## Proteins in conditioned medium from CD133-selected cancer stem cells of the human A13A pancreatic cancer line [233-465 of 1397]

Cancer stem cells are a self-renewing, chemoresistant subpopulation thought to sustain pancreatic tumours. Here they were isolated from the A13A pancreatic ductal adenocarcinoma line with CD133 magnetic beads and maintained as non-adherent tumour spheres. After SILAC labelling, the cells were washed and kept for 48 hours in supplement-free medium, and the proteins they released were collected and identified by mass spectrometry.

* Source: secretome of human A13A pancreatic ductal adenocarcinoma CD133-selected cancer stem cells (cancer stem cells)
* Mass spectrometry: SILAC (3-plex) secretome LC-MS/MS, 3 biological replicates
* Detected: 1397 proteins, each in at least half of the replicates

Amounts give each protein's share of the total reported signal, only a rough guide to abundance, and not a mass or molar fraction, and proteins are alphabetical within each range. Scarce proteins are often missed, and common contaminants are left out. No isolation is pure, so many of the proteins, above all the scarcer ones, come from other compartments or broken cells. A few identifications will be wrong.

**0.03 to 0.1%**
* AARS1 (Alanine--tRNA ligase, cytoplasmic) [P49588]: annotated in: cytoplasm and nucleus
* ACO2 (Aconitate hydratase, mitochondrial) [Q99798]: annotated in: mitochondrion
* ACTN1 (Alpha-actinin-1) [P12814]: annotated in: cytoplasm and cytoskeleton
* ACTR3 (Actin-related protein 3) [P61158]: annotated in: cytoplasm and cytoskeleton
* AHSA1 (Activator of 90 kDa heat shock protein ATPase homolog 1) [O95433]: annotated in: cytoplasm and cytosol
* ANP32E (Acidic leucine-rich nuclear phosphoprotein 32 family member E) [Q9BTT0]: annotated in: cytoplasm and nucleus
* API5 (Apoptosis inhibitor 5) [Q9BZZ5]: annotated in: nucleus and cytoplasm
* ARF1/ARF3 (ADP-ribosylation factor 1) [P84077]: annotated in: Golgi and synapse
* ARHGDIA (Rho GDP-dissociation inhibitor 1) [P52565]: annotated in: cytoplasm
* ATP2A2 (Sarcoplasmic/endoplasmic reticulum calcium ATPase 2) [P16615]: annotated in: endoplasmic reticulum and sarcoplasmic reticulum membrane
* ATP2B1 (Plasma membrane calcium-transporting ATPase 1) [P20020]: annotated in: cell membrane and basolateral cell membrane
* ATP5F1A (ATP synthase F(1) complex subunit alpha, mitochondrial) [P25705]: annotated in: mitochondrion and cell membrane
* ATP5F1B (ATP synthase F(1) complex subunit beta, mitochondrial) [P06576]: annotated in: mitochondrion
* ATP6V1A (V-type proton ATPase catalytic subunit A) [P38606]: annotated in: cytoplasm and cytosol
* ATP6V1B2 (V-type proton ATPase subunit B, brain isoform) [P21281]: annotated in: apical cell membrane and melanosome
* CA9 (Carbonic anhydrase 9) [Q16790]: annotated in: nucleus and nucleolus
* CACYBP (Calcyclin-binding protein) [Q9HB71]: annotated in: nucleus and cytoplasm
* CALD1 (Caldesmon) [Q05682]: annotated in: cytoplasm and cytoskeleton
* CAND1 (Cullin-associated NEDD8-dissociated protein 1) [Q86VP6]: annotated in: cytoplasm and nucleus
* CAPRIN1 (Caprin-1) [Q14444]: annotated in: cytoplasm and cytoplasmic ribonucleoprotein granule
* CAPZA1 (F-actin-capping protein subunit alpha-1) [P52907]: annotated in: cytoplasm and cytoskeleton
* CAPZB (F-actin-capping protein subunit beta) [P47756]: annotated in: cytoplasm and cytoskeleton
* CCT5 (T-complex protein 1 subunit epsilon) [P48643]: annotated in: cytoplasm and cytoskeleton
* CEMIP2 (Cell surface hyaluronidase CEMIP2) [Q9UHN6]: annotated in: cell membrane
* CKMT1A (Creatine kinase U-type, mitochondrial) [P12532]: annotated in: mitochondrion
* CLIC1 (Chloride intracellular channel protein 1) [O00299]: annotated in: nucleus and cytoplasm
* CLSTN1 (Calsyntenin-1) [O94985]: annotated in: postsynaptic cell membrane and endoplasmic reticulum
* CLU (Clusterin) [P10909]: annotated in: secreted and cytoplasm
* CMPK1 (UMP-CMP kinase) [P30085]: annotated in: nucleus and cytoplasm
* CNDP2 (Cytosolic non-specific dipeptidase) [Q96KP4]: annotated in: cytoplasm
* COPA (Coatomer subunit alpha) [P53621]: annotated in: cytoplasm and Golgi
* COPB1 (Coatomer subunit beta) [P53618]: annotated in: cytoplasm and Golgi
* CORO1C (Coronin-1C) [Q9ULV4]: annotated in: cell membrane and cell projection
* CTSC (Dipeptidyl peptidase 1) [P53634]: annotated in: lysosome
* DARS1 (Aspartate--tRNA ligase, cytoplasmic) [P14868]: annotated in: cytoplasm and cytosol
* DBN1 (Drebrin) [Q16643]: annotated in: cytoplasm and cell projection
* DDB1 (DNA damage-binding protein 1) [Q16531]: annotated in: cytoplasm and nucleus
* DDT/DDTL (D-dopachrome decarboxylase) [P30046]: annotated in: cytoplasm
* DDX21 (Nucleolar RNA helicase 2) [Q9NR30]: annotated in: nucleus and nucleolus
* DDX5 (Probable ATP-dependent RNA helicase DDX5) [P17844]: annotated in: nucleus and nucleolus
* DEK (Protein DEK) [P35659]: annotated in: nucleus
* DHX15 (ATP-dependent RNA helicase DHX15) [O43143]: annotated in: nucleus and nucleolus
* DNAJC8 (DnaJ homolog subfamily C member 8) [O75937]: annotated in: nucleus
* DUT (Deoxyuridine 5'-triphosphate nucleotidohydrolase, mitochondrial) [P33316]: annotated in: nucleus and mitochondrion
* EEF1A2 (Elongation factor 1-alpha 2) [Q05639]: annotated in: endoplasmic reticulum
* EEF1D (Elongation factor 1-delta) [P29692]: annotated in: nucleus
* EIF2S2 (Eukaryotic translation initiation factor 2 subunit 2) [P20042]: annotated in: cytoplasm and cytosol
* EIF3A (Eukaryotic translation initiation factor 3 subunit A) [Q14152]: annotated in: cytoplasm
* EIF3C/EIF3CL (Eukaryotic translation initiation factor 3 subunit C) [Q99613]: annotated in: cytoplasm
* EIF3J (Eukaryotic translation initiation factor 3 subunit J) [O75822]: annotated in: cytoplasm
* EIF4B (Eukaryotic translation initiation factor 4B) [P23588]
* EIF4G1 (Eukaryotic translation initiation factor 4 gamma 1) [Q04637]: annotated in: cytoplasm and nucleus
* EIF5 (Eukaryotic translation initiation factor 5) [P55010]: annotated in: cytoplasm
* EIF5B (Eukaryotic translation initiation factor 5B) [O60841]: annotated in: cytoplasm
* ELAVL1 (ELAV-like protein 1) [Q15717]: annotated in: cytoplasm and nucleus
* EPRS1 (Bifunctional glutamate/proline--tRNA ligase) [P07814]: annotated in: cytoplasm and cytosol
* ERO1A (ERO1-like protein alpha) [Q96HE7]: annotated in: endoplasmic reticulum and Golgi
* ERP29 (Endoplasmic reticulum resident protein 29) [P30040]: annotated in: endoplasmic reticulum and melanosome
* EZR (Ezrin) [P15311]: annotated in: apical cell membrane and cell projection
* FDPS (Farnesyl pyrophosphate synthase) [P14324]: annotated in: cytoplasm
* FH (Fumarate hydratase, mitochondrial) [P07954]: annotated in: mitochondrion and cytoplasm
* FKBP10 (Peptidyl-prolyl cis-trans isomerase FKBP10) [Q96AY3]: annotated in: endoplasmic reticulum
* FKBP1A (Peptidyl-prolyl cis-trans isomerase FKBP1A) [P62942]: annotated in: cytoplasm and cytosol
* FKBP3 (Peptidyl-prolyl cis-trans isomerase FKBP3) [Q00688]: annotated in: nucleus
* FN1 (Fibronectin) [P02751]: annotated in: secreted and extracellular space
* FTL (Ferritin light chain) [P02792]: annotated in: cytoplasmic vesicle and autophagosome
* GALNT2 (Polypeptide N-acetylgalactosaminyltransferase 2) [Q10471]: annotated in: Golgi and secreted
* GANAB (Neutral alpha-glucosidase AB) [Q14697]: annotated in: endoplasmic reticulum and Golgi
* GARS1 (Glycine--tRNA ligase) [P41250]: annotated in: cytoplasm and cell projection
* GCLC (Glutamate--cysteine ligase catalytic subunit) [P48506]
* GGH (Gamma-glutamyl hydrolase) [Q92820]: annotated in: secreted and extracellular space
* GNB2/GNB4 (Guanine nucleotide-binding protein G(I)/G(S)/G(T) subunit beta-2) [P62879]: annotated in: cytoplasm and perinuclear region
* GNS (N-acetylglucosamine-6-sulfatase) [P15586]: annotated in: lysosome
* GOLM1 (Golgi membrane protein 1) [Q8NBJ4]: annotated in: Golgi
* GSPT1 (Eukaryotic peptide chain release factor GTP-binding subunit ERF3A) [P15170]
* H2AZ2/H2AZ1 (Histone H2A.V) [Q71UI9]: annotated in: nucleus and chromosome
* HLA-C (HLA class I histocompatibility antigen, C alpha chain) [P10321]: annotated in: cell membrane and endoplasmic reticulum
* HMGB2 (High mobility group protein B2) [P26583]: annotated in: nucleus and chromosome
* HMGB3 (High mobility group protein B3) [O15347]: annotated in: nucleus and chromosome
* HNRNPA0 (Heterogeneous nuclear ribonucleoprotein A0) [Q13151]: annotated in: nucleus
* HNRNPDL (Heterogeneous nuclear ribonucleoprotein D-like) [O14979]: annotated in: nucleus and cytoplasm
* HNRNPR (Heterogeneous nuclear ribonucleoprotein R) [O43390]: annotated in: nucleus and microsome
* HSPH1 (Heat shock protein 105 kDa) [Q92598]: annotated in: cytoplasm
* IARS1 (Isoleucine--tRNA ligase, cytoplasmic) [P41252]: annotated in: cytoplasm and cytosol
* KHDRBS1 (KH domain-containing, RNA-binding, signal transduction-associated protein 1) [Q07666]: annotated in: nucleus and cytoplasm
* KHSRP (Far upstream element-binding protein 2) [Q92945]: annotated in: nucleus and cytoplasm
* LASP1 (LIM and SH3 domain protein 1) [Q14847]: annotated in: cytoplasm and cell cortex
* LCN15 (Lipocalin-15) [Q6UWW0]: annotated in: secreted
* LFNG (Beta-1,3-N-acetylglucosaminyltransferase lunatic fringe) [Q8NES3]: annotated in: Golgi
* LIPA (Lysosomal acid lipase/cholesteryl ester hydrolase) [P38571]: annotated in: lysosome
* LMNB2 (Lamin-B2) [Q03252]: annotated in: nucleus
* LRPAP1 (Alpha-2-macroglobulin receptor-associated protein) [P30533]: annotated in: rough endoplasmic reticulum lumen and endoplasmic reticulum
* LRPPRC (Leucine-rich PPR motif-containing protein, mitochondrial) [P42704]: annotated in: mitochondrion and nucleus
* MAPRE1 (Microtubule-associated protein RP/EB family member 1) [Q15691]: annotated in: cytoplasm and cytoskeleton
* MATR3 (Matrin-3) [P43243]: annotated in: nucleus
* MIF (Macrophage migration inhibitory factor) [P14174]: annotated in: secreted and cytoplasm
* MTHFD1 (C-1-tetrahydrofolate synthase, cytoplasmic) [P11586]: annotated in: cytoplasm
* MYL6 (Myosin light polypeptide 6) [P60660]
* MYO1D (Unconventional myosin-Id) [O94832]: annotated in: cytoplasm and perikaryon
* NAP1L1 (Nucleosome assembly protein 1-like 1) [P55209]: annotated in: nucleus and melanosome
* NAP1L4 (Nucleosome assembly protein 1-like 4) [Q99733]: annotated in: nucleus and cytoplasm
* NARS1 (Asparagine--tRNA ligase, cytoplasmic) [O43776]: annotated in: cytoplasm
* NASP (Nuclear autoantigenic sperm protein) [P49321]: annotated in: cytoplasm and nucleus
* NAXE (NAD(P)H-hydrate epimerase) [Q8NCW5]: annotated in: mitochondrion and secreted
* NDRG1 (Protein NDRG1) [Q92597]: annotated in: cytoplasm and cytosol
* NPEPPS (Puromycin-sensitive aminopeptidase) [P55786]: annotated in: cytoplasm and cytosol
* NQO1 (NAD(P)H dehydrogenase [quinone] 1) [P15559]: annotated in: cytoplasm and cytosol
* NTS (Neurotensin/neuromedin N) [P30990]: annotated in: secreted and cytoplasmic vesicle
* NUCKS1 (Nuclear ubiquitous casein and cyclin-dependent kinase substrate 1) [Q9H1E3]: annotated in: nucleus and chromosome
* OLA1 (Obg-like ATPase 1) [Q9NTK5]: annotated in: cytoplasm and nucleus
* PA2G4 (Proliferation-associated protein 2G4) [Q9UQ80]: annotated in: cytoplasm and nucleus
* PCBP1 (Poly(rC)-binding protein 1) [Q15365]: annotated in: nucleus and cytoplasm
* PCMT1 (Protein-L-isoaspartate(D-aspartate) O-methyltransferase) [P22061]: annotated in: cytoplasm and cytosol
* PCNA (Proliferating cell nuclear antigen) [P12004]: annotated in: nucleus
* PDAP1 (28 kDa heat- and acid-stable phosphoprotein) [Q13442]
* PFKP (ATP-dependent 6-phosphofructokinase, platelet type) [Q01813]: annotated in: cytoplasm
* PLOD3 (Multifunctional procollagen lysine hydroxylase and glycosyltransferase LH3) [O60568]: annotated in: rough endoplasmic reticulum and endoplasmic reticulum
* PRMT1 (Protein arginine N-methyltransferase 1) [Q99873]: annotated in: nucleus and nucleoplasm
* PSAT1 (Phosphoserine aminotransferase) [Q9Y617]
* PSMA2 (Proteasome subunit alpha type-2) [P25787]: annotated in: cytoplasm and nucleus
* PSMA6 (Proteasome subunit alpha type-6) [P60900]: annotated in: cytoplasm and nucleus
* PSMB1 (Proteasome subunit beta type-1) [P20618]: annotated in: cytoplasm and nucleus
* PSMB3 (Proteasome subunit beta type-3) [P49720]: annotated in: cytoplasm and nucleus
* PSMB5 (Proteasome subunit beta type-5) [P28074]: annotated in: cytoplasm and nucleus
* PSMB7 (Proteasome subunit beta type-7) [Q99436]: annotated in: cytoplasm and nucleus
* PSME1 (Proteasome activator complex subunit 1) [Q06323]
* RAB1A (Ras-related protein Rab-1A) [P62820]: annotated in: Golgi and endoplasmic reticulum
* RAB6A/RAB6B (Ras-related protein Rab-6A) [P20340]: annotated in: Golgi and cytoplasmic vesicle
* RANBP1 (Ran-specific GTPase-activating protein) [P43487]
* RBBP4 (Histone-binding protein RBBP4) [Q09028]: annotated in: nucleus and chromosome
* RBM8A (RNA-binding protein 8A) [Q9Y5S9]: annotated in: nucleus and cytoplasm
* RBMX/RBMXL1 (RNA-binding motif protein, X chromosome) [P38159]: annotated in: nucleus
* RCC2 (Protein RCC2) [Q9P258]: annotated in: nucleus and nucleolus
* RCN1 (Reticulocalbin-1) [Q15293]: annotated in: endoplasmic reticulum
* RPL10 (Ribosomal protein L10) [F8W7C6]
* RPL11 (Large ribosomal subunit protein uL5) [P62913]: annotated in: nucleus and nucleolus
* RPL12 (Large ribosomal subunit protein uL11) [P30050]: annotated in: cytoplasm
* RPL13 (Large ribosomal subunit protein eL13) [P26373]: annotated in: cytoplasm
* RPL13A/RPL13AP3 (Large ribosomal subunit protein uL13) [P40429]: annotated in: cytoplasm
* RPL14 (Large ribosomal subunit protein eL14) [P50914]: annotated in: cytoplasm
* RPL18 (Large ribosomal subunit protein eL18) [Q07020]: annotated in: cytoplasm and cytosol
* RPL18A (Large ribosomal subunit protein eL20) [Q02543]: annotated in: cytoplasm
* RPL19 (Large ribosomal subunit protein eL19) [P84098]: annotated in: cytoplasm
* RPL21 (Large ribosomal subunit protein eL21) [P46778]: annotated in: cytoplasm and cytosol
* RPL22 (Large ribosomal subunit protein eL22) [P35268]: annotated in: cytoplasm
* RPL26/RPL26L1 (Large ribosomal subunit protein uL24) [P61254]: annotated in: cytoplasm
* RPL27 (Large ribosomal subunit protein eL27) [P61353]: annotated in: cytoplasm and cytosol
* RPL27A (Large ribosomal subunit protein uL15) [P46776]: annotated in: cytoplasm
* RPL35A (Large ribosomal subunit protein eL33) [P18077]: annotated in: cytoplasm
* RPL7A (Large ribosomal subunit protein eL8) [P62424]: annotated in: cytoplasm
* RPL9 (Large ribosomal subunit protein uL6) [P32969]: annotated in: cytoplasm
* RPN1 (Dolichyl-diphosphooligosaccharide--protein glycosyltransferase subunit 1) [P04843]: annotated in: endoplasmic reticulum and melanosome
* RPS11 (Small ribosomal subunit protein uS17) [P62280]: annotated in: cytoplasm and nucleus
* RPS14 (Small ribosomal subunit protein uS11) [P62263]: annotated in: cytoplasm and nucleus
* RPS20 (Small ribosomal subunit protein uS10) [P60866]: annotated in: cytoplasm
* RPS23 (Small ribosomal subunit protein uS12) [P62266]: annotated in: cytoplasm and cytosol
* RPS25 (Small ribosomal subunit protein eS25) [P62851]: annotated in: cytoplasm
* RPS26/RPS26P11 (Small ribosomal subunit protein eS26) [P62854]: annotated in: cytoplasm and cytosol
* RPS6 (Small ribosomal subunit protein eS6) [P62753]: annotated in: cytoplasm and nucleus
* SAFB (Scaffold attachment factor B1) [Q15424]: annotated in: nucleus
* SEPTIN7 (Septin-7) [Q16181]: annotated in: cytoplasm and chromosome
* SERPINB1 (Leukocyte elastase inhibitor) [P30740]: annotated in: secreted and cytoplasm
* SF3A3 (Splicing factor 3A subunit 3) [Q12874]: annotated in: nucleus
* SF3B1 (Splicing factor 3B subunit 1) [O75533]: annotated in: nucleus
* SF3B2 (Splicing factor 3B subunit 2) [Q13435]: annotated in: nucleus
* SHMT2 (Serine hydroxymethyltransferase, mitochondrial) [P34897]: annotated in: mitochondrion and cytoplasm
* SLC16A1 (Monocarboxylate transporter 1) [P53985]: annotated in: cell membrane and basolateral cell membrane
* SLC1A5 (Neutral amino acid transporter B(0)) [Q15758]: annotated in: cell membrane and melanosome
* SLC25A5 (ADP/ATP translocase 2) [P05141]: annotated in: mitochondrion and membrane
* SNRPB/SNRPN (Small nuclear ribonucleoprotein-associated proteins B and B') [P14678]: annotated in: cytoplasm and cytosol
* SNRPD1 (Small nuclear ribonucleoprotein Sm D1) [P62314]: annotated in: cytoplasm and cytosol
* SNU13 (NHP2-like protein 1) [P55769]: annotated in: nucleus and nucleolus
* SOD1 (Superoxide dismutase [Cu-Zn]) [P00441]: annotated in: cytoplasm and nucleus
* SORD (Sorbitol dehydrogenase) [Q00796]: annotated in: mitochondrion and cell projection
* SPINT1 (Kunitz-type protease inhibitor 1) [O43278]: annotated in: secreted and cytoplasm
* SQSTM1 (Sequestosome-1) [Q13501]: annotated in: cytoplasmic vesicle and autophagosome
* SRP14 (Signal recognition particle 14 kDa protein) [P37108]: annotated in: cytoplasm
* SRSF2/SRSF8 (Serine/arginine-rich splicing factor 2) [Q01130]: annotated in: nucleus and nucleoplasm
* SRSF3 (Serine/arginine-rich splicing factor 3) [P84103]: annotated in: nucleus and cytoplasm
* SSRP1 (FACT complex subunit SSRP1) [Q08945]: annotated in: nucleus and nucleolus
* ST13/ST13P5/ST13P4 (Hsc70-interacting protein) [P50502]: annotated in: cytoplasm
* SUMF2 (Inactive C-alpha-formylglycine-generating enzyme 2) [Q8NBJ7]: annotated in: endoplasmic reticulum
* SUPT16H (FACT complex subunit SPT16) [Q9Y5B9]: annotated in: nucleus and chromosome
* TAGLN2 (Transgelin-2) [P37802]
* TARS1 (Threonine--tRNA ligase 1, cytoplasmic) [P26639]: annotated in: cytoplasm
* TBCA (Tubulin-specific chaperone A) [O75347]: annotated in: cytoplasm and cytoskeleton
* TGFBI (Transforming growth factor-beta-induced protein ig-h3) [Q15582]: annotated in: secreted and extracellular space
* TP53BP1 (TP53-binding protein 1) [Q12888]: annotated in: nucleus and chromosome
* TPM4 (Tropomyosin alpha-4 chain) [P67936]: annotated in: cytoplasm and cytoskeleton
* TPT1 (Translationally-controlled tumor protein) [P13693]: annotated in: cytoplasm
* TRA2B (Transformer-2 protein homolog beta) [P62995]: annotated in: nucleus
* TRIM28 (Transcription intermediary factor 1-beta) [Q13263]: annotated in: nucleus
* TSN (Translin) [Q15631]: annotated in: cytoplasm and nucleus
* TUBA4A (Tubulin alpha-4A chain) [P68366]: annotated in: cytoplasm and cytoskeleton
* TUBB3 (Tubulin beta-3 chain) [Q13509]: annotated in: cytoplasm and cytoskeleton
* TXN (Thioredoxin) [P10599]: annotated in: nucleus and cytoplasm
* UBA1 (Ubiquitin-like modifier-activating enzyme 1) [P22314]: annotated in: cytoplasm and mitochondrion
* UBE2L3 (Ubiquitin-conjugating enzyme E2 L3) [P68036]: annotated in: nucleus and cytoplasm
* UGDH (UDP-glucose 6-dehydrogenase) [O60701]
* WDR1 (WD repeat-containing protein 1) [O75083]: annotated in: cytoplasm and cytoskeleton
* YBX1 (Y-box-binding protein 1) [P67809]: annotated in: cytoplasm and nucleus
* YWHAQ (14-3-3 protein theta) [P27348]: annotated in: cytoplasm

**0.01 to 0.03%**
* AKR1A1 (Aldo-keto reductase family 1 member A1) [P14550]: annotated in: cytoplasm and cytosol
* COPB2 (Coatomer subunit beta') [P35606]: annotated in: cytoplasm and cytosol
* COPG1 (Coatomer subunit gamma-1) [Q9Y678]: annotated in: cytoplasm and Golgi
* DNAJB11 (DnaJ homolog subfamily B member 11) [Q9UBS4]: annotated in: endoplasmic reticulum
* EIF3B (Eukaryotic translation initiation factor 3 subunit B) [P55884]: annotated in: cytoplasm and stress granule
* FABP5 (Fatty acid-binding protein 5) [Q01469]: annotated in: cytoplasm and nucleus
* FKBP9 (Peptidyl-prolyl cis-trans isomerase FKBP9) [O95302]: annotated in: endoplasmic reticulum
* GNAI2 (Guanine nucleotide-binding protein G(i) subunit alpha-2) [P04899]: annotated in: cytoplasm and cytoskeleton
* GOT2 (Aspartate aminotransferase, mitochondrial) [P00505]: annotated in: mitochondrion and cell membrane
* HEXA (Beta-hexosaminidase subunit alpha) [P06865]: annotated in: lysosome
* HNRNPF (Heterogeneous nuclear ribonucleoprotein F) [P52597]: annotated in: nucleus and nucleoplasm
* IDH3B (Isocitrate dehydrogenase [NAD] subunit beta, mitochondrial) [O43837]: annotated in: mitochondrion
* IPO7 (Importin-7) [O95373]: annotated in: cytoplasm and nucleus
* LGMN (Legumain) [Q99538]: annotated in: lysosome
* LRRFIP1 (Leucine-rich repeat flightless-interacting protein 1) [Q32MZ4]: annotated in: nucleus and cytoplasm
* LUC7L2 (Putative RNA-binding protein Luc7-like 2) [Q9Y383]: annotated in: nucleus and nucleoplasm
* MACROH2A1 (Core histone macro-H2A.1) [O75367]: annotated in: nucleus and chromosome
* MYL12A/MYL12B/MYL9 (Myosin regulatory light chain 12A) [P19105]
* PRDX4 (Peroxiredoxin-4) [Q13162]: annotated in: cytoplasm and endoplasmic reticulum
* PTGES3 (Prostaglandin E synthase 3) [Q15185]: annotated in: cytoplasm
* RPL23 (Large ribosomal subunit protein uL14) [P62829]: annotated in: cytoplasm
* RPL23A (Large ribosomal subunit protein uL23) [P62750]: annotated in: cytoplasm and nucleus
* RPL32 (Large ribosomal subunit protein eL32) [P62910]: annotated in: cytoplasm
* RPS10/RPS10P5 (Small ribosomal subunit protein eS10) [P46783]: annotated in: cytoplasm and nucleus
* RPS7 (Small ribosomal subunit protein eS7) [P62081]: annotated in: cytoplasm and cytoskeleton
* SEMA3A (Semaphorin-3A) [Q14563]: annotated in: secreted
* SF3B4 (Splicing factor 3B subunit 4) [Q15427]: annotated in: nucleus
* SNRNP200 (U5 small nuclear ribonucleoprotein 200 kDa helicase) [O75643]: annotated in: nucleus
* SRSF6 (Serine/arginine-rich splicing factor 6) [Q13247]: annotated in: nucleus
* U2AF2 (Splicing factor U2AF 65 kDa subunit) [P26368]: annotated in: nucleus
* XPO1 (Exportin-1) [O14980]: annotated in: cytoplasm and nucleus